tpr Nucleoprotein TPR, Xenopus laevis

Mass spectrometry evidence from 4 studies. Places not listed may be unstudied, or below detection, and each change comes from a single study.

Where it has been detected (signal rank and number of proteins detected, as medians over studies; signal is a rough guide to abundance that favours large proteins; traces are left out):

• oocytes; no. 1000 of 5100 (1 study)

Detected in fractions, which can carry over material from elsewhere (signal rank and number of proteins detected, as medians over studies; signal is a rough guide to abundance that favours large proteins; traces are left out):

• egg extract, chromatin; no. 270 of 1100 (2 studies, 250 to 290)

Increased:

• Polk depletion vs mock depletion, on UV-C treated sperm chromatin, in chromatin-bound proteins from sperm chromatin incubated in Xenopus laevis egg extract: 1.9-fold (n=4)
• Rev1 depletion vs mock depletion, on UV-C treated sperm chromatin, in chromatin-bound proteins from sperm chromatin incubated in Xenopus laevis egg extract: 1.5-fold (n=4)

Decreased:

• UV-C irradiated DNA vs untreated DNA, in sperm chromatin re-isolated from Xenopus laevis egg extract: 3.1-fold (n=4)

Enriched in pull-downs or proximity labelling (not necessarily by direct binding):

• CPEB1(6A)-BirA vs BirA alone, both progesterone-treated, in BioID streptavidin pull-downs from Xenopus laevis stage VI oocytes: 20-fold (n=2)
• CPEB4-BirA vs BirA alone, both progesterone-treated, in BioID streptavidin pull-downs from Xenopus laevis stage VI oocytes: 16-fold (n=2)

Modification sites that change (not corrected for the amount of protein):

• S1680 and/or T1681 phosphorylation (A0A345D1N6): Gwl depletion vs control antibody, at germinal vesicle breakdown, in progesterone-matured Xenopus laevis oocytes injected with HA-TRIM21 mRNA: quantified only in control GVBD (n=5)
• S2103 phosphorylation (A0A345D1N6): Gwl depletion vs control antibody, at germinal vesicle breakdown, in progesterone-matured Xenopus laevis oocytes injected with HA-TRIM21 mRNA: 18-fold lower (n=5)
• S434 phosphorylation (A0A345D1N6): Gwl depletion vs control antibody, 4 h after germinal vesicle breakdown, in progesterone-matured Xenopus laevis oocytes injected with HA-TRIM21 mRNA: quantified only in control GVBD+4h (n=5)
• T2084 phosphorylation (A0A345D1N6): Gwl depletion vs control antibody, 4 h after germinal vesicle breakdown, in progesterone-matured Xenopus laevis oocytes injected with HA-TRIM21 mRNA: 8.9-fold lower (n=5)
• T2104 phosphorylation (A0A345D1N6): Gwl depletion vs control antibody, at germinal vesicle breakdown, in progesterone-matured Xenopus laevis oocytes injected with HA-TRIM21 mRNA: 36-fold lower (n=5)